Title: Chaetomium thermophilum CTHT_0048180, dihydrolipoyllysine-residue succinyltransferase

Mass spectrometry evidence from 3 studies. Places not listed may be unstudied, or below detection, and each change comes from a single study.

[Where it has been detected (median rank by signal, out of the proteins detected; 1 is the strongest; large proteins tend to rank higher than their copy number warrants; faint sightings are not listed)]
mycelium | #170 of 3700 (1 study)
cultured cells | #300 of 5000 (1 study)

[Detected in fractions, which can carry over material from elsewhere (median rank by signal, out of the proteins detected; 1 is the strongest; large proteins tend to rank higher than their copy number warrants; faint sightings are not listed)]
cultured cells, high-molecular-weight SEC fractions | #120 of 3000 (1 study)